t-SNARE VTI1 (VTI1) in Saccharomyces cerevisiae

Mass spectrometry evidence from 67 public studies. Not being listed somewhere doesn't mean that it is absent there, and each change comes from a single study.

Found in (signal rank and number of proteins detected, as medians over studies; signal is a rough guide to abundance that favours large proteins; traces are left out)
  cultured cells [no. 1200 of 3400 (58 studies, middle half 1000 to 1600)]
  colonies [no. 1100 of 2500 (1 study)]
  meiotic cells [no. 1200 of 2600 (1 study)]

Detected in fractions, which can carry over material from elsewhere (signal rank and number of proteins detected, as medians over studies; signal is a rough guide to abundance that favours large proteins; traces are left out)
  cultured cells, vacuolar membrane [no. 110 of 2600 (1 study)]
  cultured cells, carbonate-washed membranes [no. 190 of 2900 (1 study)]
  cultured cells, ER membranes, Rtn1 immunoisolation [no. 180 of 2300 (1 study)]
  cultured cells, ER membranes, Elo3 immunoisolation [no. 200 of 2100 (1 study)]
  cultured cells, vacuoles [no. 350 of 2000 (2 studies, 98 to 600)]
  cultured cells, 12,000 g pellet [no. 570 of 3600 (1 study)]
  cultured cells, 24,000 g pellet [no. 570 of 3400 (1 study)]
  cultured cells, crude membranes [no. 580 of 3500 (1 study)]
  cultured cells, 6,000 g pellet [no. 780 of 4000 (1 study)]
  cultured cells, mitochondria [no. 800 of 3500 (2 studies, 580 to 1000)]
  cultured cells, insoluble fraction [no. 770 of 2800 (1 study)]

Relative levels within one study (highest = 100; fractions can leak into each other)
  fractions of cultured cells: carbonate-washed membranes 100, ER membranes, Rtn1 immunoisolation 50, crude membranes 44, whole 15
  fractions of cultured cells: 12,000 g pellet 100, 6,000 g pellet 91, 24,000 g pellet 90, 3,000 g pellet 55, down to cytosol 2

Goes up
  42 °C for 30 min vs 25 °C [Saccharomyces cerevisiae cultures (total lysate)]: quantified only in 42 °C (n=3)
  nitrogen limitation (C/N 50) vs carbon limitation [Saccharomyces cerevisiae chemostat cultures at dilution rate 0.2 per hour]: 1.5-fold (n=2)
  10 h vs 0 h in sporulation medium [diploid SK1 budding yeast cells]: 1.9-fold (n=3)
  2 ug/ml tunicamycin (3 h) vs untreated [whole-cell homogenate of Saccharomyces cerevisiae (strain SSY122) cells grown in SCD medium]: 1.5-fold (n=3)

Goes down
  atg13 deletion vs wild type, both under nitrogen starvation [Saccharomyces cerevisiae W303-derived yeast cells]: 1.5-fold (n=3)
  atg13 pho81 double deletion vs wild type, both under nitrogen starvation [Saccharomyces cerevisiae W303-derived yeast cells]: 1.6-fold (n=3)

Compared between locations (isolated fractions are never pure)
  Elo3-isolated ER membranes vs whole cell lysate [Saccharomyces cerevisiae cells expressing Elo3 bait grown in SCD complete medium]: 11-fold higher (n=3)
  Rtn1-isolated ER membranes vs whole cell lysate [Saccharomyces cerevisiae cells expressing Rtn1 bait grown in SCD complete medium]: 11-fold higher (n=3)

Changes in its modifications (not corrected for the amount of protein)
  S110 phosphorylation (Q04338): rapamycin for 1 h vs untreated, in npr1 deletion cells [Saccharomyces cerevisiae cells grown in synthetic dextrose complete medium]: 2.8-fold higher (n=3)
  S149 phosphorylation (Q04338): nitrogen starvation vs exponential growth, wild type [Saccharomyces cerevisiae wild-type cells grown in synthetic dextrose complete medium]: 2.8-fold higher (n=6)